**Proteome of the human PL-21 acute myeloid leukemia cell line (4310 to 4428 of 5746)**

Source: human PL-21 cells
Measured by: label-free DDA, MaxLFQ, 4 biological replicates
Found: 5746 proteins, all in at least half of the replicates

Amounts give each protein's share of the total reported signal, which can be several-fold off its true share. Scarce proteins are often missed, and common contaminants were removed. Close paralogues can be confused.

{"rank": 4310, "symbol": "CACUL1", "protein name": "CDK2-associated and cullin domain-containing protein 1", "abundance (ppm)": 11, "found in": "3/4"}
{"rank": 4311, "symbol": "CHEK1", "protein name": "Serine/threonine-protein kinase Chk1", "abundance (ppm)": 11, "found in": "4/4"}
{"rank": 4312, "symbol": "GCHFR", "protein name": "GTP cyclohydrolase 1 feedback regulatory protein", "abundance (ppm)": 11, "found in": "4/4"}
{"rank": 4313, "symbol": "SREK1IP1", "protein name": "Protein SREK1IP1", "abundance (ppm)": 11, "found in": "4/4"}
{"rank": 4314, "symbol": "GPT2", "protein name": "Alanine aminotransferase 2", "abundance (ppm)": 11, "found in": "4/4"}
{"rank": 4315, "symbol": "POLG2", "protein name": "DNA polymerase subunit gamma-2", "abundance (ppm)": 11, "found in": "4/4"}
{"rank": 4316, "symbol": "PRORP", "protein name": "Mitochondrial ribonuclease P catalytic subunit", "abundance (ppm)": 11, "found in": "4/4"}
{"rank": 4317, "symbol": "LRCH1", "protein name": "Leucine-rich repeat and calponin homology domain-containing protein 1", "abundance (ppm)": 11, "found in": "4/4"}
{"rank": 4318, "symbol": "ZNF629", "protein name": "Zinc finger protein 629", "abundance (ppm)": 11, "found in": "4/4"}
{"rank": 4319, "symbol": "SLC4A7", "protein name": "Sodium bicarbonate cotransporter 3", "abundance (ppm)": 11, "found in": "4/4"}
{"rank": 4320, "symbol": "GEMIN2", "protein name": "Gem-associated protein 2", "abundance (ppm)": 11, "found in": "4/4"}
{"rank": 4321, "symbol": "MTHFR", "protein name": "Methylenetetrahydrofolate reductase (NADPH)", "abundance (ppm)": 11, "found in": "4/4"}
{"rank": 4322, "symbol": "EXD2", "protein name": "Exonuclease 3'-5' domain-containing protein 2", "abundance (ppm)": 11, "found in": "4/4"}
{"rank": 4323, "symbol": "CNTRL", "protein name": "Centriolin", "abundance (ppm)": 11, "found in": "2/4"}
{"rank": 4324, "symbol": "BUB1", "protein name": "Mitotic checkpoint serine/threonine-protein kinase BUB1", "abundance (ppm)": 11, "found in": "4/4"}
{"rank": 4325, "symbol": "RAD51", "protein name": "DNA repair protein RAD51 homolog 1", "abundance (ppm)": 11, "found in": "4/4"}
{"rank": 4326, "symbol": "NFRKB", "protein name": "Nuclear factor related to kappa-B-binding protein", "abundance (ppm)": 11, "found in": "4/4"}
{"rank": 4327, "symbol": "MCAT", "protein name": "Malonyl-CoA-acyl carrier protein transacylase, mitochondrial", "abundance (ppm)": 11, "found in": "4/4"}
{"rank": 4328, "symbol": "DEGS1", "protein name": "Sphingolipid delta(4)-desaturase DES1", "abundance (ppm)": 11, "found in": "4/4"}
{"rank": 4329, "symbol": "UNC119B", "protein name": "Protein unc-119 homolog B", "abundance (ppm)": 11, "found in": "4/4"}
{"rank": 4330, "symbol": "PHC2", "protein name": "Polyhomeotic-like protein 2", "abundance (ppm)": 11, "found in": "4/4"}
{"rank": 4331, "symbol": "SPTY2D1", "protein name": "Protein SPT2 homolog", "abundance (ppm)": 11, "found in": "4/4"}
{"rank": 4332, "symbol": "BRAP", "protein name": "BRCA1-associated protein", "abundance (ppm)": 11, "found in": "4/4"}
{"rank": 4333, "symbol": "CDCA2", "protein name": "Cell division cycle-associated protein 2", "abundance (ppm)": 11, "found in": "4/4"}
{"rank": 4334, "symbol": "NPEPL1", "protein name": "Probable aminopeptidase NPEPL1", "abundance (ppm)": 11, "found in": "4/4"}
{"rank": 4335, "symbol": "EXOSC1", "protein name": "Exosome complex component CSL4", "abundance (ppm)": 11, "found in": "4/4"}
{"rank": 4336, "symbol": "WASF2", "protein name": "Actin-binding protein WASF2", "abundance (ppm)": 11, "found in": "4/4"}
{"rank": 4337, "symbol": "MAN2A2", "protein name": "Alpha-mannosidase 2x", "abundance (ppm)": 11, "found in": "4/4"}
{"rank": 4338, "symbol": "HPS6", "protein name": "BLOC-2 complex member HPS6", "abundance (ppm)": 11, "found in": "4/4"}
{"rank": 4339, "symbol": "GUK1", "protein name": "Guanylate kinase", "abundance (ppm)": 11, "found in": "4/4"}
{"rank": 4340, "symbol": "DDX31", "protein name": "ATP-dependent DNA helicase DDX31", "abundance (ppm)": 11, "found in": "4/4"}
{"rank": 4341, "symbol": "SDF2", "protein name": "Stromal cell-derived factor 2", "abundance (ppm)": 11, "found in": "4/4"}
{"rank": 4342, "symbol": "MTMR14", "protein name": "Phosphatidylinositol-3,5-bisphosphate 3-phosphatase MTMR14", "abundance (ppm)": 11, "found in": "4/4"}
{"rank": 4343, "symbol": "PUS7L", "protein name": "Pseudouridylate synthase PUS7L", "abundance (ppm)": 11, "found in": "4/4"}
{"rank": 4344, "symbol": "UHRF2", "protein name": "E3 ubiquitin-protein ligase UHRF2", "abundance (ppm)": 11, "found in": "4/4"}
{"rank": 4345, "symbol": "MED24", "protein name": "Mediator of RNA polymerase II transcription subunit 24", "abundance (ppm)": 11, "found in": "4/4"}
{"rank": 4346, "symbol": "RXRB", "protein name": "Retinoic acid receptor RXR-beta", "abundance (ppm)": 11, "found in": "4/4"}
{"rank": 4347, "symbol": "EIF4ENIF1", "protein name": "Eukaryotic translation initiation factor 4E transporter", "abundance (ppm)": 11, "found in": "4/4"}
{"rank": 4348, "symbol": "ACYP2", "protein name": "Acylphosphatase-2", "abundance (ppm)": 11, "found in": "4/4"}
{"rank": 4349, "symbol": "CHPF2", "protein name": "Chondroitin sulfate glucuronyltransferase", "abundance (ppm)": 11, "found in": "4/4"}
{"rank": 4350, "symbol": "SYTL1", "protein name": "Synaptotagmin-like protein 1", "abundance (ppm)": 11, "found in": "4/4"}
{"rank": 4351, "symbol": "CREB1/CREM", "protein name": "Cyclic AMP-responsive element-binding protein 1", "abundance (ppm)": 11, "found in": "4/4"}
{"rank": 4352, "symbol": "ST3GAL4", "protein name": "CMP-N-acetylneuraminate-beta-galactosamide-alpha-2,3-sialyltransferase 4", "abundance (ppm)": 11, "found in": "4/4"}
{"rank": 4353, "symbol": "KAT2A", "protein name": "Histone acetyltransferase KAT2A", "abundance (ppm)": 11, "found in": "4/4"}
{"rank": 4354, "symbol": "ARFIP2", "protein name": "Arfaptin-2", "abundance (ppm)": 10, "found in": "4/4"}
{"rank": 4355, "symbol": "GHDC", "protein name": "GH3 domain-containing protein", "abundance (ppm)": 10, "found in": "4/4"}
{"rank": 4356, "symbol": "CTBP2", "protein name": "C-terminal-binding protein 2", "abundance (ppm)": 10, "found in": "4/4"}
{"rank": 4357, "symbol": "PIGU", "protein name": "GPI-anchor transamidase component PIGU", "abundance (ppm)": 10, "found in": "4/4"}
{"rank": 4358, "symbol": "KANSL1", "protein name": "KAT8 regulatory NSL complex subunit 1", "abundance (ppm)": 10, "found in": "4/4"}
{"rank": 4359, "symbol": "FAM20B", "protein name": "Glycosaminoglycan xylosylkinase", "abundance (ppm)": 10, "found in": "4/4"}
{"rank": 4360, "symbol": "PDXP", "protein name": "Chronophin", "abundance (ppm)": 10, "found in": "4/4"}
{"rank": 4361, "symbol": "TIMM29", "protein name": "Mitochondrial import inner membrane translocase subunit Tim29", "abundance (ppm)": 10, "found in": "3/4"}
{"rank": 4362, "symbol": "CLP1", "protein name": "Polyribonucleotide 5'-hydroxyl-kinase Clp1", "abundance (ppm)": 10, "found in": "4/4"}
{"rank": 4363, "symbol": "NCAPH2", "protein name": "Condensin-2 complex subunit H2", "abundance (ppm)": 10, "found in": "4/4"}
{"rank": 4364, "symbol": "CLTCL1", "protein name": "Clathrin heavy chain 2", "abundance (ppm)": 10, "found in": "2/4"}
{"rank": 4365, "symbol": "RPF1", "protein name": "Ribosome production factor 1", "abundance (ppm)": 10, "found in": "4/4"}
{"rank": 4366, "symbol": "STK3", "protein name": "Serine/threonine-protein kinase 3", "abundance (ppm)": 10, "found in": "4/4"}
{"rank": 4367, "symbol": "TMEM131", "protein name": "Transmembrane protein 131", "abundance (ppm)": 10, "found in": "4/4"}
{"rank": 4368, "symbol": "OPA3", "protein name": "Optic atrophy 3 protein", "abundance (ppm)": 10, "found in": "4/4"}
{"rank": 4369, "symbol": "MTMR12", "protein name": "Myotubularin-related protein 12", "abundance (ppm)": 10, "found in": "4/4"}
{"rank": 4370, "symbol": "NKAP", "protein name": "NF-kappa-B-activating protein", "abundance (ppm)": 10, "found in": "4/4"}
{"rank": 4371, "symbol": "KYNU", "protein name": "Kynureninase", "abundance (ppm)": 10, "found in": "4/4"}
{"rank": 4372, "symbol": "BCS1L", "protein name": "Mitochondrial chaperone BCS1", "abundance (ppm)": 10, "found in": "4/4"}
{"rank": 4373, "symbol": "CAPN12", "protein name": "Calpain-12", "abundance (ppm)": 10, "found in": "4/4"}
{"rank": 4374, "symbol": "TTC39C", "protein name": "Tetratricopeptide repeat protein 39C", "abundance (ppm)": 10, "found in": "4/4"}
{"rank": 4375, "symbol": "BLOC1S1", "protein name": "Biogenesis of lysosome-related organelles complex 1 subunit 1", "abundance (ppm)": 10, "found in": "4/4"}
{"rank": 4376, "symbol": "IGF2BP2", "protein name": "Insulin-like growth factor 2 mRNA-binding protein 2", "abundance (ppm)": 10, "found in": "2/4"}
{"rank": 4377, "symbol": "TMEM161A", "protein name": "Transmembrane protein 161A", "abundance (ppm)": 10, "found in": "4/4"}
{"rank": 4378, "symbol": "PRUNE1", "protein name": "Exopolyphosphatase PRUNE1", "abundance (ppm)": 10, "found in": "4/4"}
{"rank": 4379, "symbol": "MAU2", "protein name": "MAU2 chromatid cohesion factor homolog", "abundance (ppm)": 10, "found in": "4/4"}
{"rank": 4380, "symbol": "CCDC117", "protein name": "Coiled-coil domain-containing protein 117", "abundance (ppm)": 10, "found in": "4/4"}
{"rank": 4381, "symbol": "CCNL1", "protein name": "Cyclin-L1", "abundance (ppm)": 10, "found in": "3/4"}
{"rank": 4382, "symbol": "NDUFA3", "protein name": "NADH dehydrogenase [ubiquinone] 1 alpha subcomplex subunit 3", "abundance (ppm)": 10, "found in": "4/4"}
{"rank": 4383, "symbol": "KDSR", "protein name": "3-ketodihydrosphingosine reductase", "abundance (ppm)": 10, "found in": "4/4"}
{"rank": 4384, "symbol": "NKTR", "protein name": "NK-tumor recognition protein", "abundance (ppm)": 10, "found in": "4/4"}
{"rank": 4385, "symbol": "KNSTRN", "protein name": "Small kinetochore-associated protein", "abundance (ppm)": 10, "found in": "4/4"}
{"rank": 4386, "symbol": "HIRA", "protein name": "Protein HIRA", "abundance (ppm)": 10, "found in": "4/4"}
{"rank": 4387, "symbol": "ARIH2", "protein name": "E3 ubiquitin-protein ligase ARIH2", "abundance (ppm)": 10, "found in": "4/4"}
{"rank": 4388, "symbol": "FRY", "protein name": "Protein furry homolog", "abundance (ppm)": 10, "found in": "4/4"}
{"rank": 4389, "symbol": "DMD", "protein name": "Dystrophin", "abundance (ppm)": 10, "found in": "4/4"}
{"rank": 4390, "symbol": "EP300", "protein name": "Histone acetyltransferase p300", "abundance (ppm)": 10, "found in": "4/4"}
{"rank": 4391, "symbol": "TRMT13", "protein name": "tRNA:m(4)X modification enzyme TRM13 homolog", "abundance (ppm)": 10, "found in": "3/4"}
{"rank": 4392, "symbol": "HPS3", "protein name": "BLOC-2 complex member HPS3", "abundance (ppm)": 10, "found in": "4/4"}
{"rank": 4393, "symbol": "MARK3", "protein name": "MAP/microtubule affinity-regulating kinase 3", "abundance (ppm)": 10, "found in": "4/4"}
{"rank": 4394, "symbol": "ZWILCH", "protein name": "Protein zwilch homolog", "abundance (ppm)": 10, "found in": "4/4"}
{"rank": 4395, "symbol": "TRMT10A", "protein name": "tRNA methyltransferase 10 homolog A", "abundance (ppm)": 10, "found in": "4/4"}
{"rank": 4396, "symbol": "ACP3", "protein name": "Prostatic acid phosphatase", "abundance (ppm)": 10, "found in": "4/4"}
{"rank": 4397, "symbol": "MT-CO1", "protein name": "Cytochrome c oxidase subunit 1", "abundance (ppm)": 10, "found in": "2/4"}
{"rank": 4398, "symbol": "RINT1", "protein name": "RAD50-interacting protein 1", "abundance (ppm)": 10, "found in": "4/4"}
{"rank": 4399, "symbol": "BORCS6", "protein name": "BLOC-1-related complex subunit 6", "abundance (ppm)": 10, "found in": "4/4"}
{"rank": 4400, "symbol": "UBE2C", "protein name": "Ubiquitin-conjugating enzyme E2 C", "abundance (ppm)": 10, "found in": "4/4"}
{"rank": 4401, "symbol": "PPP1R21", "protein name": "Protein phosphatase 1 regulatory subunit 21", "abundance (ppm)": 10, "found in": "4/4"}
{"rank": 4402, "symbol": "TTC17", "protein name": "Tetratricopeptide repeat protein 17", "abundance (ppm)": 10, "found in": "4/4"}
{"rank": 4403, "symbol": "ELP6", "protein name": "Elongator complex protein 6", "abundance (ppm)": 10, "found in": "4/4"}
{"rank": 4404, "symbol": "LDB1", "protein name": "LIM domain-binding protein 1", "abundance (ppm)": 10, "found in": "4/4"}
{"rank": 4405, "symbol": "INTS8", "protein name": "Integrator complex subunit 8", "abundance (ppm)": 10, "found in": "4/4"}
{"rank": 4406, "symbol": "CD99L2", "protein name": "CD99 antigen-like protein 2", "abundance (ppm)": 10, "found in": "4/4"}
{"rank": 4407, "symbol": "MED8", "protein name": "Mediator of RNA polymerase II transcription subunit 8", "abundance (ppm)": 10, "found in": "4/4"}
{"rank": 4408, "symbol": "YDJC", "protein name": "Carbohydrate deacetylase", "abundance (ppm)": 10, "found in": "2/4"}
{"rank": 4409, "symbol": "SPG11", "protein name": "Spatacsin", "abundance (ppm)": 10, "found in": "4/4"}
{"rank": 4410, "symbol": "TOR1B", "protein name": "Torsin-1B", "abundance (ppm)": 10, "found in": "4/4"}
{"rank": 4411, "symbol": "CACTIN", "protein name": "Splicing factor Cactin", "abundance (ppm)": 10, "found in": "4/4"}
{"rank": 4412, "symbol": "BAG4", "protein name": "BAG family molecular chaperone regulator 4", "abundance (ppm)": 10, "found in": "4/4"}
{"rank": 4413, "symbol": "EIF1AD", "protein name": "Probable RNA-binding protein EIF1AD", "abundance (ppm)": 10, "found in": "4/4"}
{"rank": 4414, "symbol": "CDC20", "protein name": "Cell division cycle protein 20 homolog", "abundance (ppm)": 10, "found in": "4/4"}
{"rank": 4415, "symbol": "PMF1", "protein name": "Polyamine-modulated factor 1", "abundance (ppm)": 10, "found in": "4/4"}
{"rank": 4416, "symbol": "EFR3A", "protein name": "Protein EFR3 homolog A", "abundance (ppm)": 10, "found in": "4/4"}
{"rank": 4417, "symbol": "UBL7", "protein name": "Ubiquitin-like protein 7", "abundance (ppm)": 10, "found in": "4/4"}
{"rank": 4418, "symbol": "FOXK2", "protein name": "Forkhead box protein K2", "abundance (ppm)": 10, "found in": "3/4"}
{"rank": 4419, "symbol": "FAR2", "protein name": "Fatty acyl-CoA reductase 2", "abundance (ppm)": 10, "found in": "4/4"}
{"rank": 4420, "symbol": "PSMG3", "protein name": "Proteasome assembly chaperone 3", "abundance (ppm)": 10, "found in": "4/4"}
{"rank": 4421, "symbol": "NFYB", "protein name": "Nuclear transcription factor Y subunit beta", "abundance (ppm)": 10, "found in": "4/4"}
{"rank": 4422, "symbol": "ZCCHC17", "protein name": "Zinc finger CCHC domain-containing protein 17", "abundance (ppm)": 9.9, "found in": "4/4"}
{"rank": 4423, "symbol": "PCGF6", "protein name": "Polycomb group RING finger protein 6", "abundance (ppm)": 9.9, "found in": "4/4"}
{"rank": 4424, "symbol": "SMAD2", "protein name": "Mothers against decapentaplegic homolog 2", "abundance (ppm)": 9.9, "found in": "4/4"}
{"rank": 4425, "symbol": "TNFSF13B", "protein name": "Tumor necrosis factor ligand superfamily member 13B", "abundance (ppm)": 9.9, "found in": "4/4"}
{"rank": 4426, "symbol": "BLOC1S4", "protein name": "Biogenesis of lysosome-related organelles complex 1 subunit 4", "abundance (ppm)": 9.9, "found in": "4/4"}
{"rank": 4427, "symbol": "ORC6", "protein name": "Origin recognition complex subunit 6", "abundance (ppm)": 9.9, "found in": "4/4"}
{"rank": 4428, "symbol": "CYP20A1", "protein name": "Cytochrome P450 20A1", "abundance (ppm)": 9.9, "found in": "4/4"}